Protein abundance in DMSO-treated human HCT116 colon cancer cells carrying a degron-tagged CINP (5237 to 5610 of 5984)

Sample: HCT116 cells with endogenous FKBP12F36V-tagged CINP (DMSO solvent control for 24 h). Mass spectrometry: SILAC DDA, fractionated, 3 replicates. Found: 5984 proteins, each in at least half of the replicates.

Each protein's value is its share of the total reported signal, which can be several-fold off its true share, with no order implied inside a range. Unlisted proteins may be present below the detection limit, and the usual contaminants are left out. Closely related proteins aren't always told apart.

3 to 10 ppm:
gene name,accession,name
ACAD10,Q6JQN1,Acyl-CoA dehydrogenase family member 10
AFAP1,Q8N556,Actin filament-associated protein 1
AMN1,Q8IY45,Protein AMN1 homolog
ANKLE2,Q86XL3,Ankyrin repeat and LEM domain-containing protein 2
APLP2,Q06481,Amyloid beta precursor like protein 2
ARHGAP45,Q92619,Rho GTPase-activating protein 45
ATF3,P18847,Cyclic AMP-dependent transcription factor ATF-3
B3GAT3,O94766,Galactosylgalactosylxylosylprotein 3-beta-glucuronosyltransferase 3
BCKDHB,P21953,"2-oxoisovalerate dehydrogenase subunit beta, mitochondrial"
BIRC2,Q13490,Baculoviral IAP repeat-containing protein 2
BLOC1S4,Q9NUP1,Biogenesis of lysosome-related organelles complex 1 subunit 4
BRD8,Q9H0E9,Bromodomain-containing protein 8
C2CD2,Q9Y426,C2 domain-containing protein 2
CACNB4,A0A1B0GTS4,Voltage-dependent L-type calcium channel subunit beta-4
CALCOCO1,Q9P1Z2,Calcium-binding and coiled-coil domain-containing protein 1
CCDC127,Q96BQ5,Coiled-coil domain-containing protein 127
CCDC91,Q7Z6B0,Coiled-coil domain-containing protein 91
CD55,P08174,Complement decay-accelerating factor
CD99,P14209,CD99 antigen
CDCA7L,Q96GN5,Cell division cycle-associated 7-like protein
CEP135,Q66GS9,Centrosomal protein of 135 kDa
CERS4,Q9HA82,Ceramide synthase 4
CHCHD5,Q9BSY4,Coiled-coil-helix-coiled-coil-helix domain-containing protein 5
CHPF,Q8IZ52,Chondroitin sulfate synthase 2
CLASRP,Q8N2M8,CLK4-associating serine/arginine rich protein
COMMD6,Q7Z4G1,COMM domain-containing protein 6
CRTC2,Q53ET0,CREB-regulated transcription coactivator 2
CRTC3,Q6UUV7,CREB-regulated transcription coactivator 3
CXXC1,Q9P0U4,CXXC-type zinc finger protein 1
DCAF8,Q5TAQ9,DDB1- and CUL4-associated factor 8
DESI2,Q9BSY9,Deubiquitinase DESI2
DHRS11,Q6UWP2,Dehydrogenase/reductase SDR family member 11
DHX34,Q14147,Probable ATP-dependent RNA helicase DHX34
DIP2A,Q14689,Disco-interacting protein 2 homolog A
DMAC2L,Q99766,"ATP synthase subunit s, mitochondrial"
DOP1B,Q9Y3R5,Protein DOP1B
E2F3,O00716,Transcription factor E2F3
EAF1,Q96JC9,ELL-associated factor 1
EIF4EBP2,Q13542,Eukaryotic translation initiation factor 4E-binding protein 2
ELP6,Q0PNE2,Elongator complex protein 6
EML3,Q32P44,Echinoderm microtubule-associated protein-like 3
EPHX2,P34913,Bifunctional epoxide hydrolase 2
EPS8L1,Q8TE68,Epidermal growth factor receptor kinase substrate 8-like protein 1
ERBB2,P04626,Receptor tyrosine-protein kinase erbB-2
ERLEC1,Q96DZ1,Endoplasmic reticulum lectin 1
ERN1,O75460,Serine/threonine-protein kinase/endoribonuclease IRE1
ERO1B,Q86YB8,ERO1-like protein beta
EYA3,Q99504,Protein phosphatase EYA3
FAM120B,Q96EK7,Constitutive coactivator of peroxisome proliferator-activated receptor gamma
FAM20B,O75063,Glycosaminoglycan xylosylkinase
FAM83G,A6ND36,Protein FAM83G
FAM98C,Q17RN3,Protein FAM98C
FBXL12,Q9NXK8,F-box/LRR-repeat protein 12
FBXO28,Q9NVF7,F-box only protein 28
FBXO6,Q9NRD1,F-box only protein 6
FOXO3,O43524,Forkhead box protein O3
GALNS,P34059,N-acetylgalactosamine-6-sulfatase
GOLIM4,O00461,Golgi integral membrane protein 4
GPC4,O75487,Glypican-4
GPR107,Q5VW38,Protein GPR107
GTF2H3,Q13889,General transcription factor IIH subunit 3
H2AX,P16104,Histone H2AX
HAUS4,Q9H6D7,HAUS augmin-like complex subunit 4
HELZ2,Q9BYK8,3'-5' exoribonuclease HELZ2
HEMK2,Q9Y5N5,Methyltransferase HEMK2
HMG20B,Q9P0W2,SWI/SNF-related matrix-associated actin-dependent regulator of chromatin subfamily E member 1-related
HSPG2,P98160,Basement membrane-specific heparan sulfate proteoglycan core protein
IQSEC2,Q5JU85,IQ motif and SEC7 domain-containing protein 2
ITM2C,Q9NQX7,Integral membrane protein 2C
JMY,Q8N9B5,Junction-mediating and -regulatory protein
JPH1,Q9HDC5,Junctophilin-1
KATNA1,O75449,Katanin p60 ATPase-containing subunit A1
KAZN,Q674X7,Kazrin
KCTD5,Q9NXV2,BTB/POZ domain-containing protein KCTD5
KLHDC4,Q8TBB5,Kelch domain-containing protein 4
LAMTOR2,Q9Y2Q5,Ragulator complex protein LAMTOR2
LARGE2,Q8N3Y3,Xylosyl- and glucuronyltransferase LARGE2
LETMD1,Q6P1Q0,LETM1 domain-containing protein 1
LIG4,P49917,DNA ligase 4
LMF2,Q9BU23,Lipase maturation factor 2
LONP2,Q86WA8,"Lon protease homolog 2, peroxisomal"
MAGED1,Q9Y5V3,Melanoma-associated antigen D1
MFN1,Q8IWA4,Mitofusin-1
MGST3,O14880,"Glutathione S-transferase 3, mitochondrial"
MICAL3,Q7RTP6,[F-actin]-monooxygenase MICAL3
MIOS,Q9NXC5,GATOR2 complex protein MIOS
MOB2,Q70IA6,MOB kinase activator 2
MOSPD2,Q8NHP6,Motile sperm domain-containing protein 2
MPP1,Q00013,55 kDa erythrocyte membrane protein
MPP2,Q14168,MAGUK p55 subfamily member 2
MRGBP,Q9NV56,MRG/MORF4L-binding protein
MTA3,Q9BTC8,Metastasis-associated protein MTA3
MTCL2,O94964,Microtubule cross-linking factor 2
MTMR12,Q9C0I1,Myotubularin-related protein 12
MTMR9,Q96QG7,Myotubularin-related protein 9
MYSM1,Q5VVJ2,Deubiquitinase MYSM1
N4BP1,O75113,NEDD4-binding protein 1
NAA38,Q9BRA0,"N-alpha-acetyltransferase 38, NatC auxiliary subunit"
NAGA,P17050,Alpha-N-acetylgalactosaminidase
NBEAL1,Q6ZS30,Neurobeachin-like protein 1
NCAPH2,Q6IBW4,Condensin-2 complex subunit H2
NDUFC1,O43677,"NADH dehydrogenase [ubiquinone] 1 subunit C1, mitochondrial"
NEK4,P51957,Serine/threonine-protein kinase Nek4
NFATC1,O95644,"Nuclear factor of activated T-cells, cytoplasmic 1"
NFKBIB,Q15653,NF-kappa-B inhibitor beta
NOVA2,Q9UNW9,RNA-binding protein Nova-2
NT5DC2,Q9H857,5'-nucleotidase domain-containing protein 2
OSGEP,Q9NPF4,tRNA N6-adenosine threonylcarbamoyltransferase
P3H3,Q8IVL6,Prolyl 3-hydroxylase 3
PCDH1,Q08174,Protocadherin-1
PCLAF,Q15004,PCNA-associated factor
PDSS2,Q86YH6,All trans-polyprenyl-diphosphate synthase PDSS2
PHLDA1,Q8WV24,Pleckstrin homology-like domain family A member 1
PI4KB,Q9UBF8,Phosphatidylinositol 4-kinase beta
PKMYT1,Q99640,Membrane-associated tyrosine- and threonine-specific cdc2-inhibitory kinase
PLEKHA5,Q9HAU0,Pleckstrin homology domain-containing family A member 5
PLGRKT,Q9HBL7,Plasminogen receptor (KT)
POC5,Q8NA72,Centrosomal protein POC5
POLE2,P56282,DNA polymerase epsilon subunit 2
POLR3E,Q9NVU0,DNA-directed RNA polymerase III subunit RPC5
PPOX,P50336,Protoporphyrinogen oxidase
PRR14L,Q5THK1,Protein PRR14L
PTPRG,P23470,Receptor-type tyrosine-protein phosphatase gamma
RAB2B,Q8WUD1,Ras-related protein Rab-2B
RAD17,O75943,Cell cycle checkpoint protein RAD17
RAPGEF6,Q8TEU7,Rap guanine nucleotide exchange factor 6
RAVER2,Q9HCJ3,Ribonucleoprotein PTB-binding 2
RBL1,P28749,Retinoblastoma-like protein 1
REEP3,Q6NUK4,Receptor expression-enhancing protein 3
RELCH,Q9P260,RAB11-binding protein RELCH
RPAIN,Q86UA6,RPA-interacting protein
RPL37,P61927,Large ribosomal subunit protein eL37
SAFB2,Q14151,Scaffold attachment factor B2
SAPCD2,Q86UD0,Suppressor APC domain-containing protein 2
SDR39U1,Q9NRG7,Epimerase family protein SDR39U1
SEC22A,Q96IW7,Vesicle-trafficking protein SEC22a
SELENOS,Q9BQE4,Selenoprotein S
SEPTIN5,Q99719,Septin-5
SGSH,P51688,N-sulphoglucosamine sulphohydrolase
SHROOM3,Q8TF72,Protein Shroom3
SLC27A6,Q9Y2P4,Long-chain fatty acid transport protein 6
SLC6A8,P48029,Sodium- and chloride-dependent creatine transporter 1
SMTN,P53814,Smoothelin
SPATA20,Q8TB22,Spermatogenesis-associated protein 20
SREK1IP1,Q8N9Q2,Protein SREK1IP1
SSBP4/SSBP2/SSBP3,Q9BWG4,Single-stranded DNA-binding protein 4
STBD1,O95210,Starch-binding domain-containing protein 1
SVIL,O95425,Supervillin
SYF2,O95926,Pre-mRNA-splicing factor SYF2
SYT1,P21579,Synaptotagmin-1
TADA2A,O75478,Transcriptional adapter 2-alpha
TAF3,Q5VWG9,Transcription initiation factor TFIID subunit 3
TAF8,Q7Z7C8,Transcription initiation factor TFIID subunit 8
TARBP2,Q15633,RISC-loading complex subunit TARBP2
TARS3,A2RTX5,"Threonine--tRNA ligase 2, cytoplasmic"
TCAF1,Q9Y4C2,TRPM8 channel-associated factor 1
TCF3,P15923,Transcription factor E2-alpha
TCP11L1,Q9NUJ3,T-complex protein 11-like protein 1
THAP11,Q96EK4,THAP domain-containing protein 11
THAP4,Q8WY91,Peroxynitrite isomerase THAP4
TICAM1,Q8IUC6,TIR domain-containing adapter molecule 1
TIPIN,Q9BVW5,TIMELESS-interacting protein
TMEM126B,Q8IUX1,"Complex I assembly factor TMEM126B, mitochondrial"
TMEM230,Q96A57,Transmembrane protein 230
TMX4,Q9H1E5,Thioredoxin-related transmembrane protein 4
TNS4,Q8IZW8,Tensin-4
TP53BP2,Q13625,Apoptosis-stimulating of p53 protein 2
TRAF6,Q9Y4K3,TNF receptor-associated factor 6
TRAPPC9,Q96Q05,Trafficking protein particle complex subunit 9
TSEN2,Q8NCE0,tRNA-splicing endonuclease subunit Sen2
TUBE1,Q9UJT0,Tubulin epsilon chain
TUBGCP4,Q9UGJ1,Gamma-tubulin complex component 4
TWNK,Q96RR1,Twinkle mtDNA helicase
USE1,Q9NZ43,Vesicle transport protein USE1
USF1,P22415,Upstream stimulatory factor 1
USF2,Q15853,Upstream stimulatory factor 2
USP16,Q9Y5T5,Ubiquitin carboxyl-terminal hydrolase 16
USP22,Q9UPT9,Ubiquitin carboxyl-terminal hydrolase 22
USP47,Q96K76,Ubiquitin carboxyl-terminal hydrolase 47
VEZF1,Q14119,Vascular endothelial zinc finger 1
VPS72,Q15906,Vacuolar protein sorting-associated protein 72 homolog
VSIR,Q9H7M9,V-type immunoglobulin domain-containing suppressor of T-cell activation
WARS2,Q9UGM6,"Tryptophan--tRNA ligase, mitochondrial"
WDCP,Q9H6R7,WD repeat and coiled-coil-containing protein
WDR45B,Q5MNZ6,WD repeat domain phosphoinositide-interacting protein 3
WRN,Q14191,Bifunctional 3'-5' exonuclease/ATP-dependent helicase WRN
XPO6,Q96QU8,Exportin-6
XYLB,O75191,Xylulose kinase
ZBTB7B,O15156,Zinc finger and BTB domain-containing protein 7B
ZCCHC7,Q8N3Z6,Zinc finger CCHC domain-containing protein 7
ZFP36L2,P47974,mRNA decay activator protein ZFP36L2
ZFY/ZFX,P08048,Zinc finger Y-chromosomal protein
ZMAT2,Q96NC0,Zinc finger matrin-type protein 2
ZNF330,Q9Y3S2,Zinc finger protein 330
ZNF609,O15014,Zinc finger protein 609
ZNF687,Q8N1G0,Zinc finger protein 687
ZNFX1,Q9P2E3,NFX1-type zinc finger-containing protein 1
ZNHIT3,Q15649,Zinc finger HIT domain-containing protein 3
ZWINT,O95229,Outer kinetochore KNL1 complex subunit ZWINT

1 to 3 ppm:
symbol,protein id,protein name
AADAT,Q8N5Z0,"Kynurenine/alpha-aminoadipate aminotransferase, mitochondrial"
AAGAB,Q6PD74,Alpha- and gamma-adaptin-binding protein p34
AAK1,Q2M2I8,AP2-associated protein kinase 1
AAMDC,Q9H7C9,Mth938 domain-containing protein
ABL1,P00519,Tyrosine-protein kinase ABL1
ABRAXAS1,Q6UWZ7,BRCA1-A complex subunit Abraxas 1
ACBD6,Q9BR61,Acyl-CoA-binding domain-containing protein 6
ADAM15,Q13444,Disintegrin and metalloproteinase domain-containing protein 15
ADNP2,Q6IQ32,Activity-dependent neuroprotector homeobox protein 2
AFF4,Q9UHB7,AF4/FMR2 family member 4
AGO1,Q9UL18,Protein argonaute-1
AGTPBP1,Q9UPW5,Cytosolic carboxypeptidase 1
AKAP11,Q9UKA4,A-kinase anchor protein 11
AKT2,P31751,RAC-beta serine/threonine-protein kinase
ALKBH2,Q6NS38,DNA oxidative demethylase ALKBH2
AMD1,P17707,S-adenosylmethionine decarboxylase proenzyme
ANAPC16,Q96DE5,Anaphase-promoting complex subunit 16
ARB2A,Q8WUF8,Cotranscriptional regulator ARB2A
ARFGEF1,Q9Y6D6,Brefeldin A-inhibited guanine nucleotide-exchange protein 1
ARHGEF10L,Q9HCE6,Rho guanine nucleotide exchange factor 10-like protein
ATN1,P54259,Atrophin-1
BACC1,Q8IXM2,BPTF-associated chromatin complex component 1
BAG1,Q99933,BAG family molecular chaperone regulator 1
BBLN,Q9BUW7,Bublin coiled-coil protein
BCL7C,Q8WUZ0,B-cell CLL/lymphoma 7 protein family member C
BICD1,Q96G01,Protein bicaudal D homolog 1
BSPRY,Q5W0U4,B box and SPRY domain-containing protein
C14orf119,Q9NWQ9,Uncharacterized protein C14orf119
C15orf39,Q6ZRI6,Uncharacterized protein C15orf39
C18orf21,Q32NC0,UPF0711 protein C18orf21
C2CD5,Q86YS7,C2 domain-containing protein 5
C6orf120,Q7Z4R8,UPF0669 protein C6orf120
CANT1,Q8WVQ1,Soluble calcium-activated nucleotidase 1
CCDC71L,Q8N9Z2,Coiled-coil domain-containing protein 71L
CCNT2,O60583,Cyclin-T2
CENPF,P49454,Centromere protein F
CEP350,Q5VT06,Centrosome-associated protein 350
CFAP36,Q96G28,Cilia- and flagella-associated protein 36
CHID1,Q9BWS9,Chitinase domain-containing protein 1
CLDN3,O15551,Claudin-3
CLGN,O14967,Calmegin
CNKSR1,Q969H4,Connector enhancer of kinase suppressor of ras 1
CNNM4,Q6P4Q7,Metal transporter CNNM4
CNOT6,Q9ULM6,CCR4-NOT transcription complex subunit 6
CSPP1,Q1MSJ5,Centrosome and spindle pole-associated protein 1
CXorf38,Q8TB03,Uncharacterized protein CXorf38
DGAT1,O75907,Diacylglycerol O-acyltransferase 1
DMXL2,Q8TDJ6,DmX-like protein 2
DNAAF10,Q96MX6,Dynein axonemal assembly factor 10
DNAJC21,Q5F1R6,DnaJ homolog subfamily C member 21
DOCK1,Q14185,Dedicator of cytokinesis protein 1
DTWD1,Q8N5C7,tRNA-uridine aminocarboxypropyltransferase 1
DYM,Q7RTS9,Dymeclin
EIF1B,O60739,Eukaryotic translation initiation factor 1b
EPHA1,P21709,Ephrin type-A receptor 1
ETV3,P41162,ETS translocation variant 3
FAM133B/FAM133A,Q5BKY9,Protein FAM133B
FBXO44,B7Z1P2,F-box protein 44
FCHO2,Q0JRZ9,F-BAR domain only protein 2
GALNT7,Q86SF2,N-acetylgalactosaminyltransferase 7
GALT,P07902,Galactose-1-phosphate uridylyltransferase
GCHFR,P30047,GTP cyclohydrolase 1 feedback regulatory protein
GPAT4,Q86UL3,Glycerol-3-phosphate acyltransferase 4
GPATCH2L,Q9NWQ4,G patch domain-containing protein 2-like
GPD1,P21695,"Glycerol-3-phosphate dehydrogenase [NAD(+)], cytoplasmic"
GRTP1,Q5TC63,Growth hormone-regulated TBC protein 1
H1-6,P22492,Histone H1t
HABP4,Q5JVS0,Intracellular hyaluronan-binding protein 4
HAUS5,O94927,HAUS augmin-like complex subunit 5
HMGN3,Q15651,High mobility group nucleosome-binding domain-containing protein 3
IGFBP6,P24592,Insulin-like growth factor-binding protein 6
INSR,P06213,Insulin receptor
IQGAP2,Q13576,Ras GTPase-activating-like protein IQGAP2
IRF3,Q14653,Interferon regulatory factor 3
KCTD10,Q9H3F6,BTB/POZ domain-containing adapter for CUL3-mediated RhoA degradation protein 3
KDM2A,Q9Y2K7,Lysine-specific demethylase 2A
KDM3A,Q9Y4C1,Lysine-specific demethylase 3A
KDM4A,O75164,Lysine-specific demethylase 4A
KDM5A,P29375,Lysine-specific demethylase 5A
KIAA0930,Q6ICG6,Uncharacterized protein KIAA0930
KIF5C,O60282,Kinesin heavy chain isoform 5C
LIMK1,P53667,LIM domain kinase 1
LZTR1,Q8N653,Leucine-zipper-like transcriptional regulator 1
MAD2L1BP,Q15013,MAD2L1-binding protein
MAD2L2,Q9UI95,Mitotic spindle assembly checkpoint protein MAD2B
MADD,Q8WXG6,MAP kinase-activating death domain protein
MAPRE2,Q15555,Microtubule-associated protein RP/EB family member 2
MARK3,P27448,MAP/microtubule affinity-regulating kinase 3
MED19,A0JLT2,Mediator of RNA polymerase II transcription subunit 19
METTL2B,Q6P1Q9,tRNA N(3)-cytidine methyltransferase METTL2B
METTL8,Q9H825,"tRNA N(3)-cytidine methyltransferase METTL8, mitochondrial"
MICOS13,Q5XKP0,MICOS complex subunit MIC13
MTRR,Q9UBK8,Methionine synthase reductase
NARF,Q9UHQ1,Nuclear prelamin A recognition factor
NCOR2,Q9Y618,Nuclear receptor corepressor 2
NDUFAF6,Q330K2,"NADH dehydrogenase (ubiquinone) complex I, assembly factor 6"
NDUFB2,O95178,"NADH dehydrogenase [ubiquinone] 1 beta subcomplex subunit 2, mitochondrial"
NDUFB8,O95169,"NADH dehydrogenase [ubiquinone] 1 beta subcomplex subunit 8, mitochondrial"
NKIRAS2,Q9NYR9,NF-kappa-B inhibitor-interacting Ras-like protein 2
NRDE2,Q9H7Z3,Nuclear exosome regulator NRDE2
NRGN,Q92686,Neurogranin
OGDHL,Q9ULD0,"2-oxoglutarate dehydrogenase-like, mitochondrial"
OPLAH,O14841,5-oxoprolinase
OTUD7B,Q6GQQ9,OTU domain-containing protein 7B
PAAT,Q9H8K7,ATPase PAAT
PAK6,Q9NQU5,Serine/threonine-protein kinase PAK 6
PANX1,Q96RD7,Pannexin-1
PCIF1,Q9H4Z3,mRNA (2'-O-methyladenosine-N(6)-)-methyltransferase
PHC1,P78364,Polyhomeotic-like protein 1
PHF21A,Q96BD5,PHD finger protein 21A
PHKA2,P46019,"Phosphorylase b kinase regulatory subunit alpha, liver isoform"
PIAS1,O75925,E3 SUMO-protein ligase PIAS1
PIPSL,A2A3N6,Putative PIP5K1A and PSMD4-like protein
PITPNC1,Q9UKF7,Cytoplasmic phosphatidylinositol transfer protein 1
PLEKHA2,Q9HB19,Pleckstrin homology domain-containing family A member 2
PLP2,Q04941,Proteolipid protein 2
PNISR,Q8TF01,Arginine/serine-rich protein PNISR
PPIP5K2,O43314,Inositol hexakisphosphate and diphosphoinositol-pentakisphosphate kinase 2
PPP3CC,P48454,Serine/threonine-protein phosphatase 2B catalytic subunit gamma isoform
PRKAR2B,P31323,cAMP-dependent protein kinase type II-beta regulatory subunit
PRKRIP1,Q9H875,PRKR-interacting protein 1
PTPRA,P18433,Receptor-type tyrosine-protein phosphatase alpha
RBPMS2,Q6ZRY4,RNA-binding protein with multiple splicing 2
RCE1,Q9Y256,CAAX prenyl protease 2
RELL1,Q8IUW5,RELT-like protein 1
RHOD,O00212,Rho-related GTP-binding protein RhoD
RNF31,Q96EP0,E3 ubiquitin-protein ligase RNF31
RNF7,Q9UBF6,RING-box protein 2
RPP25,Q9BUL9,Ribonuclease P protein subunit p25
RSAD1,Q9HA92,"Radical S-adenosyl methionine domain-containing protein 1, mitochondrial"
RTN4RL2,Q86UN3,Reticulon-4 receptor-like 2
RUSF1,Q96GQ5,RUS family member 1
RXRB,P28702,Retinoic acid receptor RXR-beta
RYBP,Q8N488,RING1 and YY1-binding protein
SCYL3,Q8IZE3,Protein-associating with the carboxyl-terminal domain of ezrin
SELENOH,Q8IZQ5,Selenoprotein H
SELENOO,Q9BVL4,"Protein adenylyltransferase SelO, mitochondrial"
SELENOT,P62341,Thioredoxin reductase-like selenoprotein T
SETDB1,Q15047,Histone-lysine N-methyltransferase SETDB1
SFXN2,Q96NB2,Sideroflexin-2
SIGIRR,Q6IA17,Single Ig IL-1-related receptor
SIKE1,Q9BRV8,Suppressor of IKBKE 1
SIX4,Q9UIU6,Homeobox protein SIX4
SPG21,Q9NZD8,Maspardin
SPIRE1,Q08AE8,Protein spire homolog 1
SUDS3,Q9H7L9,Sin3 histone deacetylase corepressor complex component SDS3
TAP2,Q03519,Antigen peptide transporter 2
TBC1D17,Q9HA65,TBC1 domain family member 17
TCF12,Q99081,Transcription factor 12
TDRKH,Q9Y2W6,Tudor and KH domain-containing protein
TEX2,Q8IWB9,Testis-expressed protein 2
TFAP2A,P05549,Transcription factor AP-2-alpha
TFAP4,Q01664,Transcription factor AP-4
TGS1,Q96RS0,Trimethylguanosine synthase
THEMIS2,Q5TEJ8,Protein THEMIS2
TLE5,Q08117,TLE family member 5
TMEM132A,Q24JP5,Transmembrane protein 132A
TMEM41A,Q96HV5,Transmembrane protein 41A
TOB1,P50616,Protein Tob1
TOM1L2,Q6ZVM7,TOM1-like protein 2
TRPT1,Q86TN4,tRNA 2'-phosphotransferase 1
TXNDC15,Q96J42,Thioredoxin domain-containing protein 15
TXNDC9,O14530,Thioredoxin domain-containing protein 9
UBXN8,O00124,UBX domain-containing protein 8
UNC93B1,Q9H1C4,Protein unc-93 homolog B1
USP6NL,Q92738,USP6 N-terminal-like protein
UVSSA,Q2YD98,UV-stimulated scaffold protein A
VPS13D,Q5THJ4,Intermembrane lipid transfer protein VPS13D
WASH3P/WASH2P/WASH6P,C4AMC7,Putative WAS protein family homolog 3
YPEL5,P62699,Protein yippee-like 5
ZBTB8OS,Q8IWT0,Protein archease
ZFAND3,Q9H8U3,AN1-type zinc finger protein 3
ZNF121,P58317,Zinc finger protein 121
ZNF292,O60281,Zinc finger protein 292
ZNF608,Q9ULD9,Zinc finger protein 608